# ttr-16 – Transthyretin-like protein 16, Caenorhabditis elegans [P55955]

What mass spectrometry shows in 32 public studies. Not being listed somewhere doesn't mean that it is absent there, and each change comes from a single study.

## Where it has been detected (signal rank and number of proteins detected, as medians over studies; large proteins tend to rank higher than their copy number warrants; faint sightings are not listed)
- whole worm | no. 110 of 1400 (1 study)
- whole body | no. 300 of 5100 (9 studies, middle half 160 to 460)
- dauer larva | no. 240 of 3100 (1 study)
- whole animal | no. 470 of 4300 (5 studies, 29 to 1000)
- L4 larva | no. 460 of 3800 (2 studies, 230 to 700)
- whole organism | no. 570 of 3800 (7 studies, 150 to 960)
- larva | no. 580 of 3300 (1 study)
- gonad | no. 520 of 2500 (1 study)
- young adult | no. 640 of 3000 (4 studies, 480 to 1100)
- intestine | no. 540 of 2100 (1 study)
- adult worm | no. 1000 of 2100 (1 study)
- gravid adult | no. 1700 of 3400 (1 study)

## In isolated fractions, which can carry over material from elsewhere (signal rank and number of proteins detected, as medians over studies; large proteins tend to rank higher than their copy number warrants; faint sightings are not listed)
- whole-animal lysate, soluble fraction | no. 320 of 4000 (1 study)
- L4 larva, mitochondria | no. 430 of 5900 (1 study)
- whole animal, polysomes | no. 710 of 2900 (1 study)

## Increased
- adult day 10 vs adult day 1, in single whole adult Caenorhabditis elegans worms: 18× (n=10)
- adult day 5 vs adult day 1, in single whole adult Caenorhabditis elegans worms: 26× (n=11)
- day 6 vs day 0, wild type, in insoluble protein aggregates from Caenorhabditis elegans: 3.2× (n=3)
- day 5 vs day 1 of adulthood, wild type, in whole adult C. elegans worms: 2.6× (n=4)
- day 15 vs day 1 of adulthood, wild type, in whole adult C. elegans worms: 4.4× (n=4)
- tif-1A RNAi vs control RNAi at adult day 12, in whole adult Caenorhabditis elegans worms fed E. coli HT115: 1.7× (n=5)
- Pseudomonas aeruginosa PA14 infection vs E. coli OP50 in wild-type worms, in whole adult Caenorhabditis elegans wild-type N2 worms: 3.9× (n=5)
- Pseudomonas aeruginosa PA14 infection vs E. coli OP50 in npr-8 mutant worms, in whole adult Caenorhabditis elegans npr-8 mutant worms: 5.9× (n=5)

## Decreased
- mobility class C vs mobility class A, in single whole aged Caenorhabditis elegans worms: 2.9× (n=10)
- mobility class C vs mobility class B, in single whole aged Caenorhabditis elegans worms: 2.2× (n=10)
- L3 larvae (exiting dauer) vs dauer larvae, in whole daf-2(e1370) mutant Caenorhabditis elegans larvae: 3.5× (n=3)